## Krt77 Keratin, type II cytoskeletal 1b in Mus musculus [Q6IFZ6]

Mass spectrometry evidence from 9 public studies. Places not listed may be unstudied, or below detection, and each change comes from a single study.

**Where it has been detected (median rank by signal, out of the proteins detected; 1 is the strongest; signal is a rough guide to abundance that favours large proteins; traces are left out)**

ear dermis	no. 60 of 2000 (1 study)
back skin dermis	no. 100 of 1900 (1 study)
forepaw	no. 160 of 3500 (1 study)
back skin	no. 290 of 3600 (1 study)
tear fluid	no. 180 of 1100 (1 study)
saliva	no. 660 of 2700 (1 study)
skin	no. 990 of 2700 (3 studies, 15 to 1200)

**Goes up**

Foxn1 overexpression vs GFP control, both in normoxia — cultured mouse keratinocytes co-cultured with dermal fibroblasts — 2.3×

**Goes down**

imiquimod with vehicle gel vs vehicle gel only — back skin of adult mice — 16× (n=6)
zileuton vs vehicle gel, both with imiquimod — back skin of adult mice — 5.6× (n=6)
cligosiban vs vehicle gel, both with imiquimod — back skin of adult mice — 6.6× (n=6)
anti-IL-17RA antibody vs vehicle gel, both with imiquimod — back skin of adult mice — 7.9× (n=6)